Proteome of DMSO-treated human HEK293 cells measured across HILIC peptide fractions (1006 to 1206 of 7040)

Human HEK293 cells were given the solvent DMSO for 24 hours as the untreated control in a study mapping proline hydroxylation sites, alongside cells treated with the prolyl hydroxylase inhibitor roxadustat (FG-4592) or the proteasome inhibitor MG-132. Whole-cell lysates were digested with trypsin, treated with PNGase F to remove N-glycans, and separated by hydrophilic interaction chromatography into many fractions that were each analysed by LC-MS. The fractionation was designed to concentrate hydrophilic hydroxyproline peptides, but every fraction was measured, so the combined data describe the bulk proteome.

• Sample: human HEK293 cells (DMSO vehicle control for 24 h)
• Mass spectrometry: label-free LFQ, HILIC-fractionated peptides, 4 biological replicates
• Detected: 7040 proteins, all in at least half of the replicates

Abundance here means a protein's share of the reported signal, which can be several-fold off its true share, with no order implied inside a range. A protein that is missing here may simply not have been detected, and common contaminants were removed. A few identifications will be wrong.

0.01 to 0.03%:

| gene name | accession | description |
| --- | --- | --- |
| AASDHPPT | Q9NRN7 | L-aminoadipate-semialdehyde dehydrogenase-phosphopantetheinyl transferase |
| ABCF2 | Q9UG63 | ATP-binding cassette sub-family F member 2 |
| ACADVL | P49748 | Very long-chain specific acyl-CoA dehydrogenase, mitochondrial |
| ACAP1 | Q15027 | Arf-GAP with coiled-coil, ANK repeat and PH domain-containing protein 1 |
| ACOX3 | O15254 | Peroxisomal acyl-coenzyme A oxidase 3 |
| ADD1 | P35611 | Alpha-adducin |
| AGK | Q53H12 | Acylglycerol kinase, mitochondrial |
| AGPS | O00116 | Alkyldihydroxyacetonephosphate synthase, peroxisomal |
| AHCYL1 | O43865 | S-adenosylhomocysteine hydrolase-like protein 1 |
| AIP | O00170 | AH receptor-interacting protein |
| AKR1A1 | P14550 | Aldo-keto reductase family 1 member A1 |
| ALDH7A1 | P49419 | Alpha-aminoadipic semialdehyde dehydrogenase |
| ANKRA2 | Q9H9E1 | Ankyrin repeat family A protein 2 |
| ANXA1 | P04083 | Annexin A1 |
| AP2A2 | O94973 | AP-2 complex subunit alpha-2 |
| ARHGAP1 | Q07960 | Rho GTPase-activating protein 1 |
| ARMC6 | Q6NXE6 | Armadillo repeat-containing protein 6 |
| ARPC4 | P59998 | Actin-related protein 2/3 complex subunit 4 |
| ARPC5 | O15511 | Actin-related protein 2/3 complex subunit 5 |
| ASNS | P08243 | Asparagine synthetase [glutamine-hydrolyzing] |
| ATG13 | O75143 | Autophagy-related protein 13 |
| ATP5F1D | P30049 | ATP synthase F(1) complex subunit delta, mitochondrial |
| ATP5MK | Q96IX5 | ATP synthase F(0) complex subunit k, mitochondrial |
| BLVRA | P53004 | Biliverdin reductase A |
| CALD1 | Q05682 | Caldesmon |
| CARHSP1 | Q9Y2V2 | Calcium-regulated heat-stable protein 1 |
| CAT | P04040 | Catalase |
| CBR3 | O75828 | Carbonyl reductase [NADPH] 3 |
| CD2AP | Q9Y5K6 | CD2-associated protein |
| CDK4 | P11802 | Cyclin-dependent kinase 4 |
| CEBPZ | Q03701 | CCAAT/enhancer-binding protein zeta |
| CENPV | Q7Z7K6 | Centromere protein V |
| CHCHD1 | Q96BP2 | Small ribosomal subunit protein mS37 |
| CHMP4B | Q9H444 | Charged multivesicular body protein 4b |
| CLPP | Q16740 | ATP-dependent Clp protease proteolytic subunit, mitochondrial |
| CNPY2 | Q9Y2B0 | Protein canopy homolog 2 |
| COPS3 | Q9UNS2 | COP9 signalosome complex subunit 3 |
| COPS5 | Q92905 | COP9 signalosome complex subunit 5 |
| COPS6 | Q7L5N1 | COP9 signalosome complex subunit 6 |
| CSTF2 | P33240 | Cleavage stimulation factor subunit 2 |
| CTNNA1 | P35221 | Catenin alpha-1 |
| CTNND1 | O60716 | Catenin delta-1 |
| CUL1 | Q13616 | Cullin-1 |
| CWC15 | Q9P013 | Spliceosome-associated protein CWC15 homolog |
| DBN1 | Q16643 | Drebrin |
| DDX47 | Q9H0S4 | Probable ATP-dependent RNA helicase DDX47 |
| DFFA | O00273 | DNA fragmentation factor subunit alpha |
| DIS3 | Q9Y2L1 | Exosome complex exonuclease RRP44 |
| DLST | P36957 | Dihydrolipoyllysine-residue succinyltransferase component of 2-oxoglutarate dehydrogenase complex, mitochondrial |
| DNAJA2 | O60884 | DnaJ homolog subfamily A member 2 |
| DSP | P15924 | Desmoplakin |
| EBP | Q15125 | 3-beta-hydroxysteroid-Delta(8),Delta(7)-isomerase |
| EIF2A | Q9BY44 | Eukaryotic translation initiation factor 2A |
| EIF2S2 | P20042 | Eukaryotic translation initiation factor 2 subunit 2 |
| EMG1 | Q92979 | Ribosomal RNA small subunit methyltransferase NEP1 |
| ENO3 | P13929 | Beta-enolase |
| ERP44 | Q9BS26 | Endoplasmic reticulum resident protein 44 |
| FKBP5 | Q13451 | Peptidyl-prolyl cis-trans isomerase FKBP5 |
| FUBP3 | Q96I24 | Far upstream element-binding protein 3 |
| G6PD | P11413 | Glucose-6-phosphate 1-dehydrogenase |
| GARS1 | P41250 | Glycine--tRNA ligase |
| GFM1 | Q96RP9 | Elongation factor G, mitochondrial |
| GNAI2 | P04899 | Guanine nucleotide-binding protein G(i) subunit alpha-2 |
| GORASP2 | Q9H8Y8 | Golgi reassembly-stacking protein 2 |
| GPD2 | P43304 | Glycerol-3-phosphate dehydrogenase, mitochondrial |
| GRSF1 | Q12849 | G-rich sequence factor 1 |
| GRWD1 | Q9BQ67 | Glutamate-rich WD repeat-containing protein 1 |
| H2AC18/H2AC20 | Q6FI13 | Histone H2A type 2-A |
| H3C15 | Q71DI3 | Histone H3.2 |
| HDGFL3 | Q9Y3E1 | Hepatoma-derived growth factor-related protein 3 |
| HMGN5 | P82970 | High mobility group nucleosome-binding domain-containing protein 5 |
| HMOX2 | P30519 | Heme oxygenase 2 |
| HNRNPUL2 | Q1KMD3 | Heterogeneous nuclear ribonucleoprotein U-like protein 2 |
| HUWE1 | Q7Z6Z7 | E3 ubiquitin-protein ligase HUWE1 |
| HYOU1 | Q9Y4L1 | Hypoxia up-regulated protein 1 |
| HYPK | Q9NX55 | Huntingtin-interacting protein K |
| IDE | P14735 | Insulin-degrading enzyme |
| IDH1 | O75874 | Isocitrate dehydrogenase [NADP] cytoplasmic |
| IGF2BP2 | Q9Y6M1 | Insulin-like growth factor 2 mRNA-binding protein 2 |
| IMPDH1 | P20839 | Inosine-5'-monophosphate dehydrogenase 1 |
| ITGB1 | P05556 | Integrin beta-1 |
| KIF1B | O60333 | Kinesin-like protein KIF1B |
| KIFBP | Q96EK5 | KIF-binding protein |
| KRR1 | Q13601 | KRR1 small subunit processome component homolog |
| LAMTOR5 | O43504 | Ragulator complex protein LAMTOR5 |
| LARP1 | Q6PKG0 | La-related protein 1 |
| LASP1 | Q14847 | LIM and SH3 domain protein 1 |
| LBR | Q14739 | Delta(14)-sterol reductase LBR |
| LIMA1 | Q9UHB6 | LIM domain and actin-binding protein 1 |
| LMAN2 | Q12907 | Vesicular integral-membrane protein VIP36 |
| LRWD1 | Q9UFC0 | Leucine-rich repeat and WD repeat-containing protein 1 |
| MACROH2A2 | Q9P0M6 | Core histone macro-H2A.2 |
| MPST | P25325 | 3-mercaptopyruvate sulfurtransferase |
| MRE11 | P49959 | Double-strand break repair protein MRE11 |
| MRPL23 | Q16540 | Large ribosomal subunit protein uL23m |
| MTDH | Q86UE4 | Protein LYRIC |
| MTREX | P42285 | Exosome RNA helicase MTR4 |
| MYO6 | Q9UM54 | Unconventional myosin-VI |
| NAA15 | Q9BXJ9 | N-alpha-acetyltransferase 15, NatA auxiliary subunit |
| NAB1 | Q13506 | NGFI-A-binding protein 1 |
| NANS | Q9NR45 | N-acetylneuraminate-9-phosphate synthase |
| NDUFA2 | O43678 | NADH dehydrogenase [ubiquinone] 1 alpha subcomplex subunit 2 |
| NDUFAB1 | O14561 | Acyl carrier protein, mitochondrial |
| NDUFB10 | O96000 | NADH dehydrogenase [ubiquinone] 1 beta subcomplex subunit 10 |
| NDUFS1 | P28331 | NADH-ubiquinone oxidoreductase 75 kDa subunit, mitochondrial |
| NIPSNAP1 | Q9BPW8 | Protein NipSnap homolog 1 |
| NOB1 | Q9ULX3 | RNA-binding protein NOB1 |
| NOP2 | P46087 | 28S rRNA (cytosine(4447)-C(5))-methyltransferase |
| NSUN2 | Q08J23 | RNA cytosine C(5)-methyltransferase NSUN2 |
| NUP98 | P52948 | Nuclear pore complex protein Nup98-Nup96 |
| NXF1 | Q9UBU9 | Nuclear RNA export factor 1 |
| PABPN1 | Q86U42 | Polyadenylate-binding protein 2 |
| PDCD4 | Q53EL6 | Programmed cell death protein 4 |
| PDS5A | Q29RF7 | Sister chromatid cohesion protein PDS5 homolog A |
| PFN2 | P35080 | Profilin-2 |
| PGM3 | O95394 | Phosphoacetylglucosamine mutase |
| PIGS | Q96S52 | GPI-anchor transamidase component PIGS |
| PMPCB | O75439 | Mitochondrial-processing peptidase subunit beta |
| PNO1 | Q9NRX1 | RNA-binding protein PNO1 |
| PNPT1 | Q8TCS8 | Polyribonucleotide nucleotidyltransferase 1, mitochondrial |
| POLR2D | O15514 | DNA-directed RNA polymerase II subunit RPB4 |
| PPIL1 | Q9Y3C6 | Peptidyl-prolyl cis-trans isomerase-like 1 |
| PPIL3 | Q9H2H8 | Peptidyl-prolyl cis-trans isomerase-like 3 |
| PPP1R2 | P41236 | Protein phosphatase inhibitor 2 |
| PPP1R7 | Q15435 | Protein phosphatase 1 regulatory subunit 7 |
| PRMT5 | O14744 | Protein arginine N-methyltransferase 5 |
| PRPF40A | O75400 | Pre-mRNA-processing factor 40 homolog A |
| PRRC2A | P48634 | Protein PRRC2A |
| PRRC2C | Q9Y520 | Protein PRRC2C |
| PSIP1 | O75475 | PC4 and SFRS1-interacting protein |
| PSMB4 | P28070 | Proteasome subunit beta type-4 |
| PSMB5 | P28074 | Proteasome subunit beta type-5 |
| PSMD10 | O75832 | 26S proteasome non-ATPase regulatory subunit 10 |
| PSME1 | Q06323 | Proteasome activator complex subunit 1 |
| PSPH | P78330 | Phosphoserine phosphatase |
| RANBP2 | P49792 | E3 SUMO-protein ligase RanBP2 |
| RAVER1 | Q8IY67 | Ribonucleoprotein PTB-binding 1 |
| RBM4 | Q9BWF3 | RNA-binding protein 4 |
| RECQL | P46063 | ATP-dependent DNA helicase Q1 |
| RFC1 | P35251 | Replication factor C subunit 1 |
| RFC3 | P40938 | Replication factor C subunit 3 |
| RIF1 | Q5UIP0 | Telomere-associated protein RIF1 |
| RPA2 | P15927 | Replication protein A 32 kDa subunit |
| RPL37A | P61513 | Large ribosomal subunit protein eL43 |
| RPLP1 | P05386 | Large ribosomal subunit protein P1 |
| RRP12 | Q5JTH9 | RRP12-like protein |
| RTN3 | O95197 | Reticulon-3 |
| SCAMP2 | O15127 | Secretory carrier-associated membrane protein 2 |
| SCRN1 | Q12765 | Secernin-1 |
| SDF2L1 | Q9HCN8 | Stromal cell-derived factor 2-like protein 1 |
| SEC13 | P55735 | Protein SEC13 homolog |
| SEC31A | O94979 | Protein transport protein Sec31A |
| SEC63 | Q9UGP8 | Translocation protein SEC63 homolog |
| SF1 | Q15637 | Splicing factor 1 |
| SH3BGRL3 | Q9H299 | SH3 domain-binding glutamic acid-rich-like protein 3 |
| SKP1 | P63208 | S-phase kinase-associated protein 1 |
| SMC4 | Q9NTJ3 | Structural maintenance of chromosomes protein 4 |
| SMS | P52788 | Spermine synthase |
| SNRNP40 | Q96DI7 | U5 small nuclear ribonucleoprotein 40 kDa protein |
| SNX2 | O60749 | Sorting nexin-2 |
| SNX3 | O60493 | Sorting nexin-3 |
| SPART | Q8N0X7 | Spartin |
| SRI | P30626 | Sorcin |
| STT3A | P46977 | Dolichyl-diphosphooligosaccharide--protein glycosyltransferase subunit STT3A |
| SUCLA2 | Q9P2R7 | Succinate--CoA ligase [ADP-forming] subunit beta, mitochondrial |
| TBCB | Q99426 | Tubulin-folding cofactor B |
| TBCE | Q15813 | Tubulin-specific chaperone E |
| TES | Q9UGI8 | Testin |
| TIMM13 | Q9Y5L4 | Mitochondrial import inner membrane translocase subunit Tim13 |
| TMEM33 | P57088 | Transmembrane protein 33 |
| TMX1 | Q9H3N1 | Thioredoxin-related transmembrane protein 1 |
| TRIR | Q9BQ61 | Telomerase RNA component interacting RNase |
| TRMT10C | Q7L0Y3 | tRNA methyltransferase 10 homolog C |
| TRMT6 | Q9UJA5 | tRNA (adenine(58)-N(1))-methyltransferase non-catalytic subunit TRM6 |
| TSFM | P43897 | Elongation factor Ts, mitochondrial |
| TSN | Q15631 | Translin |
| TSPYL1 | Q9H0U9 | Testis-specific Y-encoded-like protein 1 |
| TST | Q16762 | Thiosulfate sulfurtransferase |
| TUBA1C | Q9BQE3 | Tubulin alpha-1C chain |
| TUBB6 | Q9BUF5 | Tubulin beta-6 chain |
| TWF1 | Q12792 | Twinfilin-1 |
| TXN2 | Q99757 | Thioredoxin, mitochondrial |
| UBE2D3 | P61077 | Ubiquitin-conjugating enzyme E2 D3 |
| UBE2K | P61086 | Ubiquitin-conjugating enzyme E2 K |
| UBE2V2 | Q15819 | Ubiquitin-conjugating enzyme E2 variant 2 |
| UBL5 | Q9BZL1 | Ubiquitin-like protein 5 |
| UBQLN2 | Q9UHD9 | Ubiquilin-2 |
| UFC1 | Q9Y3C8 | Ubiquitin-fold modifier-conjugating enzyme 1 |
| UMPS | P11172 | Uridine 5'-monophosphate synthase |
| USP14 | P54578 | Ubiquitin carboxyl-terminal hydrolase 14 |
| USP7 | Q93009 | Ubiquitin carboxyl-terminal hydrolase 7 |
| UTP14A | Q9BVJ6 | U3 small nucleolar RNA-associated protein 14 homolog A |
| VBP1 | P61758 | Prefoldin subunit 3 |
| VPS26A | O75436 | Vacuolar protein sorting-associated protein 26A |
| VPS29 | Q9UBQ0 | Vacuolar protein sorting-associated protein 29 |
| WARS1 | P23381 | Tryptophan--tRNA ligase, cytoplasmic |
| WBP2 | Q969T9 | WW domain-binding protein 2 |
| WDR43 | Q15061 | WD repeat-containing protein 43 |
| XPO5 | Q9HAV4 | Exportin-5 |
| YARS2 | Q9Y2Z4 | Tyrosine--tRNA ligase, mitochondrial |
| YTHDF2 | Q9Y5A9 | YTH domain-containing family protein 2 |